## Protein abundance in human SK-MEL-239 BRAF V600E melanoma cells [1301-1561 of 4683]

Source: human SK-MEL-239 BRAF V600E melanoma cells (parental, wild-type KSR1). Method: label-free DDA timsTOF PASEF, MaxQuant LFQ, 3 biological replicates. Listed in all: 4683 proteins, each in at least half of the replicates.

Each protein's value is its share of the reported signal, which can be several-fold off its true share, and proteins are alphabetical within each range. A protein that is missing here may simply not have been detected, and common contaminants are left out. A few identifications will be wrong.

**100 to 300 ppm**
gene_name	protein
AATF	Protein AATF
ABCD1	ATP-binding cassette sub-family D member 1
ABHD10	Palmitoyl-protein thioesterase ABHD10, mitochondrial
ABI1	Abl interactor 1
ACO1	Cytoplasmic aconitate hydratase
AHCTF1	Protein ELYS
AIMP2	Aminoacyl tRNA synthase complex-interacting multifunctional protein 2
AK6	Adenylate kinase isoenzyme 6
AKAP8	A-kinase anchor protein 8
ALDH18A1	Delta-1-pyrroline-5-carboxylate synthase
ANKRD27	Ankyrin repeat domain-containing protein 27
ANXA4	Annexin A4
ANXA7	Annexin A7
AP1B1	AP-1 complex subunit beta-1
AP3B1	AP-3 complex subunit beta-1
ARF5	ADP-ribosylation factor 5
ARHGEF2	Rho guanine nucleotide exchange factor 2
ARL3	ADP-ribosylation factor-like protein 3
ARL8B	ADP-ribosylation factor-like protein 8B
ARPC2	Actin-related protein 2/3 complex subunit 2
ARPC5	Actin-related protein 2/3 complex subunit 5
ATP5F1D	ATP synthase F(1) complex subunit delta, mitochondrial
ATP5MG	ATP synthase F(0) complex subunit g, mitochondrial
ATP8A2	Phospholipid-transporting ATPase IB
ATPAF1	ATP synthase mitochondrial F1 complex assembly factor 1
ATXN10	Ataxin-10
BAG3	BAG family molecular chaperone regulator 3
BAIAP2	BAR/IMD domain-containing adapter protein 2
BCAS2	Pre-mRNA-splicing factor SPF27
BLMH	Bleomycin hydrolase
BPNT1	3'(2'),5'-bisphosphate nucleotidase 1
CCDC25	Coiled-coil domain-containing protein 25
CELF2	CUGBP Elav-like family member 2
CHTOP	Chromatin target of PRMT1 protein
CLPP	ATP-dependent Clp protease proteolytic subunit, mitochondrial
COMT	Catechol O-methyltransferase
COPG2	Coatomer subunit gamma-2
COX7A2	Cytochrome c oxidase subunit 7A2, mitochondrial
CPNE3	Copine-3
CPSF6	Cleavage and polyadenylation specificity factor subunit 6
CPSF7	Cleavage and polyadenylation specificity factor subunit 7
CSDE1	Cold shock domain-containing protein E1
CTNNA1	Catenin alpha-1
CTNNBL1	Beta-catenin-like protein 1
CTSZ	Cathepsin Z
CYCS	Cytochrome c
DCTN1	Dynactin subunit 1
DDX23	Probable ATP-dependent RNA helicase DDX23
DDX24	ATP-dependent RNA helicase DDX24
DDX42	ATP-dependent RNA helicase DDX42
DFFA	DNA fragmentation factor subunit alpha
DHFR	Dihydrofolate reductase
DHTKD1	2-oxoadipate dehydrogenase complex component E1
DLAT	Dihydrolipoyllysine-residue acetyltransferase component of pyruvate dehydrogenase complex, mitochondrial
DNAJC13	DnaJ homolog subfamily C member 13
DNAJC7	DnaJ homolog subfamily C member 7
DOCK7	Dedicator of cytokinesis protein 7
DR1	Protein Dr1
DRG1	Developmentally-regulated GTP-binding protein 1
DYNC1LI1	Cytoplasmic dynein 1 light intermediate chain 1
EBP	3-beta-hydroxysteroid-Delta(8),Delta(7)-isomerase
ECPAS	Proteasome adapter and scaffold protein ECM29
EEA1	Early endosome antigen 1
EIF1AX/EIF1AY	Eukaryotic translation initiation factor 1A, X-chromosomal
EIF2B4	Translation initiation factor eIF2B subunit delta
EIF4A2	Eukaryotic initiation factor 4A-II
EMG1	Ribosomal RNA small subunit methyltransferase NEP1
ENOPH1	Enolase-phosphatase E1
EPHX1	Epoxide hydrolase 1
EPS15L1	Epidermal growth factor receptor substrate 15-like 1
ERO1A	ERO1-like protein alpha
ESYT2	Extended synaptotagmin-2
FIP1L1	Pre-mRNA 3'-end-processing factor FIP1
FKBP2	Peptidyl-prolyl cis-trans isomerase FKBP2
GALE	UDP-glucose 4-epimerase
GAN	Gigaxonin
GATAD2B	Transcriptional repressor p66-beta
GGA1	ADP-ribosylation factor-binding protein GGA1
GIPC1	PDZ domain-containing protein GIPC1
GNA13	Guanine nucleotide-binding protein subunit alpha-13
GNAO1	Guanine nucleotide-binding protein G(o) subunit alpha
GOLGB1	Golgin subfamily B member 1
GORASP2	Golgi reassembly-stacking protein 2
GOT2	Aspartate aminotransferase, mitochondrial
GPS1	COP9 signalosome complex subunit 1
GSDME	Gasdermin-E
GSTK1	Glutathione S-transferase kappa 1
GSTT2B/GSTT2	Glutathione S-transferase theta-2B
GTF3C3	General transcription factor 3C polypeptide 3
HARS1	Histidine--tRNA ligase, cytoplasmic
HDLBP	Vigilin
HEBP1	Heme-binding protein 1
HGS	Hepatocyte growth factor-regulated tyrosine kinase substrate
HINT2	Adenosine 5'-monophosphoramidase HINT2
HM13	Signal peptide peptidase
HMCES	Abasic site processing protein HMCES
HMGCS1	Hydroxymethylglutaryl-CoA synthase, cytoplasmic
HUWE1	E3 ubiquitin-protein ligase HUWE1
IDH3A	Isocitrate dehydrogenase [NAD] subunit alpha, mitochondrial
IGF1R	Insulin-like growth factor 1 receptor
IMPA1	Inositol monophosphatase 1
IST1	IST1 homolog
KRAS	GTPase KRas
LAP3	Cytosol aminopeptidase
LMF2	Lipase maturation factor 2
LSM8	U6 snRNA-associated Sm-like protein LSm8
LYPLA1	Acyl-protein thioesterase 1
MACF1	Microtubule-actin cross-linking factor 1, isoforms 1/2/3/4/5
MAFF	Transcription factor MafF
MBNL1	Muscleblind-like protein 1
MECP2	Methyl-CpG-binding protein 2
MED15	Mediator of RNA polymerase II transcription subunit 15
METAP1	Methionine aminopeptidase 1
MICAL1	[F-actin]-monooxygenase MICAL1
MME	Neprilysin
MMP14	Matrix metalloproteinase-14
MRPL32	Large ribosomal subunit protein bL32m
MRPL39	Large ribosomal subunit protein mL39
MRPL4	Large ribosomal subunit protein uL4m
MRPL40	Large ribosomal subunit protein mL40
MRPL46	Large ribosomal subunit protein mL46
MRPL50	Large ribosomal subunit protein mL50
MTA1	Metastasis-associated protein MTA1
MTHFD1L	Monofunctional C1-tetrahydrofolate synthase, mitochondrial
MTHFD2	Bifunctional methylenetetrahydrofolate dehydrogenase/cyclohydrolase, mitochondrial
MTREX	Exosome RNA helicase MTR4
MVD	Diphosphomevalonate decarboxylase
MYCBP	c-Myc-binding protein
MYG1	MYG1 exonuclease
MYO1C	Unconventional myosin-Ic
MYO1E	Unconventional myosin-Ie
NAA10	N-alpha-acetyltransferase 10
NAGK	N-acetyl-D-glucosamine kinase
NCAPD2	Condensin complex subunit 1
NCAPG	Condensin complex subunit 3
NCKAP1	Nck-associated protein 1
NCLN	BOS complex subunit NCLN
NDUFA2	NADH dehydrogenase [ubiquinone] 1 alpha subcomplex subunit 2
NDUFA3	NADH dehydrogenase [ubiquinone] 1 alpha subcomplex subunit 3
NDUFS1	NADH-ubiquinone oxidoreductase 75 kDa subunit, mitochondrial
NDUFS3	NADH dehydrogenase [ubiquinone] iron-sulfur protein 3, mitochondrial
NDUFV2	NADH dehydrogenase [ubiquinone] flavoprotein 2, mitochondrial
NHERF1	Na(+)/H(+) exchange regulatory cofactor NHE-RF1
NIPSNAP1	Protein NipSnap homolog 1
NOP10	H/ACA ribonucleoprotein complex subunit 3
NOP16	Nucleolar protein 16
NOP53	Ribosome biogenesis protein NOP53
NQO2	Ribosyldihydronicotinamide dehydrogenase [quinone]
NSA2	Ribosome biogenesis protein NSA2 homolog
NSF	Vesicle-fusing ATPase
NTMT1	N-terminal Xaa-Pro-Lys N-methyltransferase 1
NUMA1	Nuclear mitotic apparatus protein 1
NUP35	Nucleoporin NUP35
NUP50	Nuclear pore complex protein Nup50
OGA	Protein O-GlcNAcase
OPA1	Dynamin-like GTPase OPA1, mitochondrial
PABPN1/BCL2L2	Polyadenylate-binding protein 2
PAPSS2	Bifunctional 3'-phosphoadenosine 5'-phosphosulfate synthase 2
PATL1	Protein PAT1 homolog 1
PBRM1	Protein polybromo-1
PCK2	Phosphoenolpyruvate carboxykinase [GTP], mitochondrial
PDXP	Chronophin
PFDN6	Prefoldin subunit 6
PHF5A	PHD finger-like domain-containing protein 5A
PIK3CD	Phosphatidylinositol 4,5-bisphosphate 3-kinase catalytic subunit delta isoform
PIP4K2A	Phosphatidylinositol 5-phosphate 4-kinase type-2 alpha
PLEKHA5	Pleckstrin homology domain-containing family A member 5
PLRG1	Pleiotropic regulator 1
PMPCA	Mitochondrial-processing peptidase subunit alpha
PNPO	Pyridoxine-5'-phosphate oxidase
POLA1	DNA polymerase alpha catalytic subunit
POLR2B	DNA-directed RNA polymerase II subunit RPB2
PPID	Peptidyl-prolyl cis-trans isomerase D
PPP1CB	Serine/threonine-protein phosphatase PP1-beta catalytic subunit
PPP2R2A	Serine/threonine-protein phosphatase 2A 55 kDa regulatory subunit B alpha isoform
PRRC2C	Protein PRRC2C
PSAT1	Phosphoserine aminotransferase
PSMG1	Proteasome assembly chaperone 1
PTBP3	Polypyrimidine tract-binding protein 3
PTGES2	Prostaglandin E synthase 2
PTMS	Parathymosin
PTPN23	Tyrosine-protein phosphatase non-receptor type 23
PTTG1IP	Pituitary tumor-transforming gene 1 protein-interacting protein
QDPR	Dihydropteridine reductase
RAD50	DNA repair protein RAD50
RALA	Ras-related protein Ral-A
RBM17	Splicing factor 45
RECQL	ATP-dependent DNA helicase Q1
RFC4	Replication factor C subunit 4
RING1	E3 ubiquitin-protein ligase RING1
ROCK1	Rho-associated protein kinase 1
RPS27L	Ribosomal protein eS27-like
RRM1	Ribonucleoside-diphosphate reductase large subunit
RRM2	Ribonucleoside-diphosphate reductase subunit M2
RTCA	RNA 3'-terminal phosphate cyclase
S100A13	Protein S100-A13
SAFB2	Scaffold attachment factor B2
SAR1B	Small COPII coat GTPase SAR1B
SARNP	SAP domain-containing ribonucleoprotein
SCAMP3	Secretory carrier-associated membrane protein 3
SDHB	Succinate dehydrogenase [ubiquinone] iron-sulfur subunit, mitochondrial
SEC31A	Protein transport protein Sec31A
SELENOI	Ethanolaminephosphotransferase 1
SIRPA/SIRPB1	Tyrosine-protein phosphatase non-receptor type substrate 1
SKIC3	Superkiller complex protein 3
SLC27A3	Long-chain fatty acid transport protein 3
SLC27A4	Long-chain fatty acid transport protein 4
SLC2A1	Solute carrier family 2, facilitated glucose transporter member 1
SLC44A1	Choline transporter-like protein 1
SLTM	SAFB-like transcription modulator
SMARCA5	SWI/SNF-related matrix-associated actin-dependent regulator of chromatin subfamily A member 5
SMARCE1	SWI/SNF-related matrix-associated actin-dependent regulator of chromatin subfamily E member 1
SMN1	Survival motor neuron protein
SNRPA	U1 small nuclear ribonucleoprotein A
SNX30	Sorting nexin-30
SNX6	Sorting nexin-6
SPART	Spartin
SPEN	Msx2-interacting protein
STAM	Signal transducing adapter molecule 1
STAT3	Signal transducer and activator of transcription 3
STAU1	Double-stranded RNA-binding protein Staufen homolog 1
STK10	Serine/threonine-protein kinase 10
STK24	Serine/threonine-protein kinase 24
SUGT1	Protein SGT1 homolog
SUMF2	Inactive C-alpha-formylglycine-generating enzyme 2
TBL2	Transducin beta-like protein 2
TCERG1	Transcription elongation regulator 1
TFAP2A	Transcription factor AP-2-alpha
TIMM44	Mitochondrial import inner membrane translocase subunit TIM44
TIMM9	Mitochondrial import inner membrane translocase subunit Tim9
TMEM263	Transmembrane protein 263
TMX2	Thioredoxin-related transmembrane protein 2
TMX3	Protein disulfide-isomerase TMX3
TOMM6	Mitochondrial import receptor subunit TOM6 homolog
TRIP10	Cdc42-interacting protein 4
TRMT6	tRNA (adenine(58)-N(1))-methyltransferase non-catalytic subunit TRM6
TSNAX	Translin-associated protein X
TSR1	Pre-rRNA-processing protein TSR1 homolog
TXNDC17	Thioredoxin domain-containing protein 17
U2SURP	U2 snRNP-associated SURP motif-containing protein
UBAP2	Ubiquitin-associated protein 2
UBE2M	NEDD8-conjugating enzyme Ubc12
UBE2S	Ubiquitin-conjugating enzyme E2 S
UBE2T	Ubiquitin-conjugating enzyme E2 T
UBE2Z	Ubiquitin-conjugating enzyme E2 Z
UMPS	Uridine 5'-monophosphate synthase
UQCRFS1	Cytochrome b-c1 complex subunit Rieske, mitochondrial
USP7	Ubiquitin carboxyl-terminal hydrolase 7
UTP15	U3 small nucleolar RNA-associated protein 15 homolog
UTP18	U3 small nucleolar RNA-associated protein 18 homolog
VPS26A	Vacuolar protein sorting-associated protein 26A
VPS4B	Vacuolar protein sorting-associated protein 4B
WDR12	Ribosome biogenesis protein WDR12
WDR33	pre-mRNA 3' end processing protein WDR33
WDR74	WD repeat-containing protein 74
WDR77	Methylosome protein WDR77
WDR82	WD repeat-containing protein 82
XPO5	Exportin-5
YTHDF2	YTH domain-containing family protein 2
ZC3H11A	Zinc finger CCCH domain-containing protein 11A
ZYX	Zyxin